**Maltodextrin-binding protein (SAUSA300_0209) in Staphylococcus aureus**

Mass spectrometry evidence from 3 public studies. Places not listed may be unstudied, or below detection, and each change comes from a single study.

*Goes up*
  cells of Staphylococcus aureus USA300 LAC grown in TSB | 6 h vs 3 h of growth | 3.3-fold (n=4)
  cells of Staphylococcus aureus USA300 LAC grown in TSB | 16 h vs 3 h of growth | 2.9-fold (n=4)
  Staphylococcus aureus JE2 (MRSA) cultures grown on agar | growth on bovine serum vs growth on BHI | 2.5-fold (n=5)
  Staphylococcus aureus JE2 (MRSA) cultures grown on agar | growth in milk vs growth on BHI | 2.3-fold (n=5)

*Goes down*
  Staphylococcus aureus USA300 Lac (JE2) cells | 6 µM L15 (5 h) vs DMSO | 1.8-fold (n=4)